Proteins of blood plasma from healthy young men (human) (1 to 186 of 560)

Blood plasma was collected from healthy men aged 20 to 30. They were the young reference group in a study looking for plasma proteins whose levels change with age. Plasma proteins were digested without prior depletion of abundant proteins. The peptides were measured by data-independent acquisition mass spectrometry against a library built from the study's own pooled plasma.

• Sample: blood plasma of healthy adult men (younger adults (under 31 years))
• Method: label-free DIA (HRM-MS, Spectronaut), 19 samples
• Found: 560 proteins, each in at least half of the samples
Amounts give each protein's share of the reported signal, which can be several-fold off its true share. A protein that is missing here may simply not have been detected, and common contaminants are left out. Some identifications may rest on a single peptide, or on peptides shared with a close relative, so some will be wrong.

• ALB Albumin [410000 ppm]
• IGKC Immunoglobulin kappa constant [75000 ppm]
• IGHG1 Immunoglobulin heavy constant gamma 1 [68000 ppm]
• APOA1 Apolipoprotein A-I [38000 ppm]
• IGLC2 Ig lambda-2 chain C regions [25000 ppm]
• IGHG2 Immunoglobulin heavy constant gamma 2 [23000 ppm]
• SERPINA1 Alpha-1-antitrypsin [23000 ppm]
• TF Serotransferrin [22000 ppm]
• HP Haptoglobin [19000 ppm]
• A2M Alpha-2-macroglobulin [17000 ppm]
• IGHA2 Immunoglobulin heavy constant alpha 2 [15000 ppm]
• ORM1 Alpha-1-acid glycoprotein 1 [14000 ppm]
• HPX Hemopexin [12000 ppm]
• IGLL5 Immunoglobulin lambda-like polypeptide 5 [11000 ppm]
• FGB Fibrinogen beta chain [11000 ppm]
• FGG Fibrinogen gamma chain [10000 ppm]
• APOA2 Apolipoprotein A-II [9300 ppm]
• FGA Fibrinogen alpha chain [8100 ppm]
• IGHM Immunoglobulin heavy constant mu [7800 ppm]
• C3 Complement C3 [7800 ppm]
• IGHA1 Immunoglobulin heavy constant alpha 1 [6500 ppm]
• IGHV3-13 Immunoglobulin heavy variable 3-13 [5200 ppm]
• GC Vitamin D-binding protein [4800 ppm]
• IGHG3 Immunoglobulin heavy constant gamma 3 [4800 ppm]
• SERPINA3 Alpha-1-antichymotrypsin [4300 ppm]
• IGKV3-20 Immunoglobulin kappa variable 3-20 [4100 ppm]
• ORM2 Alpha-1-acid glycoprotein 2 [4000 ppm]
• AHSG Alpha-2-HS-glycoprotein [3600 ppm]
• IGKV4-1 Immunoglobulin kappa variable 4-1 [3500 ppm]
• CP Ceruloplasmin [3500 ppm]
• APOH Beta-2-glycoprotein 1 [3300 ppm]
• VTN Vitronectin [3300 ppm]
• SERPING1 Plasma protease C1 inhibitor [3100 ppm]
• APOC3 Apolipoprotein C-III [3000 ppm]
• C4A Complement C4-A [2800 ppm]
• A1BG Alpha-1B-glycoprotein [2400 ppm]
• KNG1 Kininogen-1 [2300 ppm]
• IGKV1-39 Immunoglobulin kappa variable 1-39 [2200 ppm]
• AMBP Protein AMBP [2200 ppm]
• CLU Clusterin [2000 ppm]
• ITIH2 Inter-alpha-trypsin inhibitor heavy chain H2 [2000 ppm]
• ITIH4 Inter-alpha-trypsin inhibitor heavy chain H4 [1900 ppm]
• SERPINC1 Antithrombin-III [1900 ppm]
• IGHG4 Immunoglobulin heavy constant gamma 4 [1900 ppm]
• FN1 Fibronectin [1800 ppm]
• IGKV3-15 Immunoglobulin kappa variable 3-15 [1700 ppm]
• IGKV2D-40 Immunoglobulin kappa variable 2D-40 [1700 ppm]
• APOB Apolipoprotein B-100 [1700 ppm]
• IGHV3-11 Immunoglobulin heavy variable 3-11 [1700 ppm]
• IGHV1-69 Immunoglobulin heavy variable 1-69 [1600 ppm]
• HECTD4 Probable E3 ubiquitin-protein ligase HECTD4 [1600 ppm]
• IGKV2D-28 Immunoglobulin kappa variable 2D-28 [1600 ppm]
• CFH Complement factor H [1600 ppm]
• C4BPA C4b-binding protein alpha chain [1500 ppm]
• PLG Plasminogen [1500 ppm]
• APOA4 Apolipoprotein A-IV [1500 ppm]
• IGKV1-5 Immunoglobulin kappa variable 1-5 [1500 ppm]
• HBB Hemoglobin subunit beta [1400 ppm]
• HRG Histidine-rich glycoprotein [1400 ppm]
• IGLV3-21 Immunoglobulin lambda variable 3-21 [1400 ppm]
• IGHV3-23 Immunoglobulin heavy variable 3-23 [1300 ppm]
• IGHV3-33 Immunoglobulin heavy variable 3-33 [1300 ppm]
• F2 Prothrombin [1300 ppm]
• ITIH1 Inter-alpha-trypsin inhibitor heavy chain H1 [1200 ppm]
• CFB Complement factor B [1200 ppm]
• IGKV3-11 Immunoglobulin kappa variable 3-11 [1200 ppm]
• CTDSPL2 CTD small phosphatase-like protein 2 [1200 ppm]
• AGT Angiotensinogen [1200 ppm]
• APOD Apolipoprotein D [1100 ppm]
• AZGP1 Zinc-alpha-2-glycoprotein [980 ppm]
• IGHV3-7 Immunoglobulin heavy variable 3-7 [930 ppm]
• JCHAIN Immunoglobulin J chain [910 ppm]
• ZBTB39 Zinc finger and BTB domain-containing protein 39 [910 ppm]
• CHRD Chordin [910 ppm]
• IGKV1D-33 Immunoglobulin kappa variable 1D-33 [870 ppm]
• PER2 Period circadian protein homolog 2 [870 ppm]
• SERPINF2 Alpha-2-antiplasmin [860 ppm]
• C1QC Complement C1q subcomponent subunit C [820 ppm]
• C1QB Complement C1q subcomponent subunit B [790 ppm]
• APOC1 Apolipoprotein C-I [780 ppm]
• APOC2 Apolipoprotein C-II [770 ppm]
• IGHV1-46 Immunoglobulin heavy variable 1-46 [740 ppm]
• IGLV3-25 Immunoglobulin lambda variable 3-25 [690 ppm]
• ITPRID2 Protein ITPRID2 [680 ppm]
• IGLC7 Immunoglobulin lambda constant 7 [660 ppm]
• IGLV3-19 Immunoglobulin lambda variable 3-19 [650 ppm]
• MTHFD1L Monofunctional C1-tetrahydrofolate synthase, mitochondrial [630 ppm]
• GSN Gelsolin [620 ppm]
• CD5L CD5 antigen-like [620 ppm]
• IGKV2-30 Immunoglobulin kappa variable 2-30 [610 ppm]
• APOE Apolipoprotein E [610 ppm]
• PON1 Serum paraoxonase/arylesterase 1 [600 ppm]
• IGLV1-47 Immunoglobulin lambda variable 1-47 [600 ppm]
• TPR Nucleoprotein TPR [570 ppm]
• TTC3 E3 ubiquitin-protein ligase TTC3 [530 ppm]
• CEP170 Centrosomal protein of 170 kDa [530 ppm]
• ACTB Actin, cytoplasmic 1 [510 ppm]
• TTN Titin [510 ppm]
• HBA1 Hemoglobin subunit alpha [480 ppm]
• IGHV4-34 Immunoglobulin heavy variable 4-34 [470 ppm]
• C4B Complement C4-B [460 ppm]
• APOM Apolipoprotein M [460 ppm]
• IGKV1D-12 Immunoglobulin kappa variable 1D-12 [460 ppm]
• CHD5 Chromodomain-helicase-DNA-binding protein 5 [450 ppm]
• C9 Complement component C9 [420 ppm]
• CAV1 Caveolin-1 [410 ppm]
• PRKCSH Glucosidase 2 subunit beta [410 ppm]
• SERPIND1 Heparin cofactor 2 [400 ppm]
• AGAP4 Arf-GAP with GTPase, ANK repeat and PH domain-containing protein 4 [390 ppm]
• C1S Complement C1s subcomponent [390 ppm]
• C1QA Complement C1q subcomponent subunit A [390 ppm]
• CCDC160 Coiled-coil domain-containing protein 160 [390 ppm]
• SAA4 Serum amyloid A-4 protein [380 ppm]
• PGLYRP2 N-acetylmuramoyl-L-alanine amidase [380 ppm]
• AFM Afamin [340 ppm]
• LRG1 Leucine-rich alpha-2-glycoprotein [330 ppm]
• IGLV7-43 Immunoglobulin lambda variable 7-43 [330 ppm]
• CFI Complement factor I [330 ppm]
• TTR Transthyretin [320 ppm]
• SERPINF1 Pigment epithelium-derived factor [310 ppm]
• RBP4 Retinol-binding protein 4 [310 ppm]
• IGHV3-30 Immunoglobulin heavy variable 3-30 [300 ppm]
• MTUS1 Microtubule-associated tumor suppressor 1 [290 ppm]
• APCS Serum amyloid P-component [290 ppm]
• HPR Haptoglobin-related protein [290 ppm]
• C5 Complement C5 [290 ppm]
• DLC1 Rho GTPase-activating protein 7 [280 ppm]
• TSKS Testis-specific serine kinase substrate [280 ppm]
• IGFALS Insulin-like growth factor-binding protein complex acid labile subunit [270 ppm]
• F11 Coagulation factor XI [270 ppm]
• F12 Coagulation factor XII [270 ppm]
• IGHV3-48 Immunoglobulin heavy variable 3-48 [270 ppm]
• PROS1 Vitamin K-dependent protein S [260 ppm]
• VIRMA Protein virilizer homolog [260 ppm]
• SERPINA6 Corticosteroid-binding globulin [260 ppm]
• S100A9 Protein S100-A9 [260 ppm]
• APOL1 Apolipoprotein L1 [250 ppm]
• CADPS2 Calcium-dependent secretion activator 2 [240 ppm]
• PIK3C2B Phosphatidylinositol 4-phosphate 3-kinase C2 domain-containing subunit beta [240 ppm]
• PPBP Platelet basic protein [230 ppm]
• IGLV1-40 Immunoglobulin lambda variable 1-40 [230 ppm]
• IGHD Immunoglobulin heavy constant delta [220 ppm]
• IGLV1-51 Immunoglobulin lambda variable 1-51 [200 ppm]
• DLD Dihydrolipoyl dehydrogenase, mitochondrial [200 ppm]
• ALDH16A1 Aldehyde dehydrogenase family 16 member A1 [190 ppm]
• C8A Complement component C8 alpha chain [180 ppm]
• C6 Complement component C6 [180 ppm]
• IGLV2-23 Immunoglobulin lambda variable 2-23 [170 ppm]
• COG5 Conserved oligomeric Golgi complex subunit 5 [160 ppm]
• C2 Complement C2 [160 ppm]
• FCN3 Ficolin-3 [160 ppm]
• C7 Complement component C7 [160 ppm]
• C1R Complement C1r subcomponent [160 ppm]
• IGLV2-11 Immunoglobulin lambda variable 2-11 [150 ppm]
• IGKV1-16 Immunoglobulin kappa variable 1-16 [150 ppm]
• C16orf46 Uncharacterized protein C16orf46 [150 ppm]
• KLKB1 Plasma kallikrein [150 ppm]
• MLXIPL Carbohydrate-responsive element-binding protein [140 ppm]
• GPI Glucose-6-phosphate isomerase [140 ppm]
• IGHV4-39 Immunoglobulin heavy variable 4-39 [130 ppm]
• ZNF432 Zinc finger protein 432 [130 ppm]
• PF4 Platelet factor 4 [130 ppm]
• CFHR1 Complement factor H-related protein 1 [130 ppm]
• C8G Complement component C8 gamma chain [130 ppm]
• IGKV1-33 Immunoglobulin kappa variable 1-33 [130 ppm]
• ATRN Attractin [120 ppm]
• CRTAC1 Cartilage acidic protein 1 [120 ppm]
• TBX5 T-box transcription factor TBX5 [120 ppm]
• CLEC3B Tetranectin [120 ppm]
• EXOC8 Exocyst complex component 8 [120 ppm]
• IGLV1-44 Immunoglobulin lambda variable 1-44 [120 ppm]
• VNN1 Pantetheinase [110 ppm]
• IGHV3-53 Immunoglobulin heavy variable 3-53 [110 ppm]
• PTPRG Receptor-type tyrosine-protein phosphatase gamma [110 ppm]
• TUBB Tubulin beta chain [110 ppm]
• IGHV1-2 Immunoglobulin heavy variable 1-2 [110 ppm]
• C4BPB C4b-binding protein beta chain [110 ppm]
• ANTXR1 Anthrax toxin receptor 1 [110 ppm]
• C1RL Complement C1r subcomponent-like protein [110 ppm]
• SERPINA4 Kallistatin [100 ppm]
• ECM1 Extracellular matrix protein 1 [100 ppm]
• IGLV2-14 Immunoglobulin lambda variable 2-14 [96 ppm]
• FSCN1 Fascin [95 ppm]
• ADAMTS13 A disintegrin and metalloproteinase with thrombospondin motifs 13 [93 ppm]
• F10 Coagulation factor X [91 ppm]
• RAD50 DNA repair protein RAD50 [89 ppm]

Albumin heads the list, followed by immunoglobulin chains, apolipoprotein A-I, alpha-1-antitrypsin, transferrin and haptoglobin, as expected for plasma that was not depleted. The three fibrinogen chains rank high, which fits plasma rather than serum. Complement C3 and C4-A, protease inhibitors and other liver-made carrier proteins fill much of the remaining upper ranks. Because the abundant proteins were not removed, cell-derived proteins leaking from tissues, such as glycolytic enzymes, sit at very low levels.